At3g04830 – ER membrane protein complex subunit 2, Arabidopsis thaliana

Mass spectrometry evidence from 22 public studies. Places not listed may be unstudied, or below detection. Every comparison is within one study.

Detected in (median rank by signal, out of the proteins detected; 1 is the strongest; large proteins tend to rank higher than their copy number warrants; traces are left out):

embryo [no. 290 of 1900 (1 study)]
root [no. 1300 of 6600 (3 studies, 470 to 1600)]
seed [no. 1600 of 7800 (1 study)]
leaf trichomes [no. 650 of 940 (1 study)]
leaf [no. 1500 of 4000 (2 studies, 1300 to 1800)]
seedling [no. 2100 of 4400 (6 studies, 1800 to 4000)]
whole plant [no. 2700 of 4600 (5 studies, 2200 to 3600)]

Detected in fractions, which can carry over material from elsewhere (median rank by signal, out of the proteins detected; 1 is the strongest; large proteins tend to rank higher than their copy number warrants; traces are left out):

seed, polysomes [no. 650 of 6400 (1 study)]
seed, monosomes [no. 1200 of 6300 (1 study)]
inflorescence, nuclei-enriched extract [no. 960 of 3200 (1 study)]

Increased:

lincomycin vs untreated, in Col-0 [6-day-old Arabidopsis thaliana Col-0 seedlings]: 1.8x (n=3)

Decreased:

Cvi-0 vs Col-0, imbibed seeds, polysomal fraction [seeds of Arabidopsis thaliana accession Cvi-0 vs seeds of Arabidopsis thaliana accession Col-0]: 2x (n=3)
12 h white light vs 0 h (etiolated) [whole seedlings of Arabidopsis thaliana Col-0 grown 3 days in the dark]: 1.8x (n=3)
72 h white light vs 0 h (etiolated) [whole seedlings of Arabidopsis thaliana Col-0 grown 3 days in the dark]: 2.1x (n=3)
nitrogen starvation vs control with nitrogen [Arabidopsis thaliana Col-0 plants]: 1.6x (n=4)
carbon starvation vs control with carbon, in atg8 nine-gene mutant [Arabidopsis thaliana plants]: 1.7x (n=4)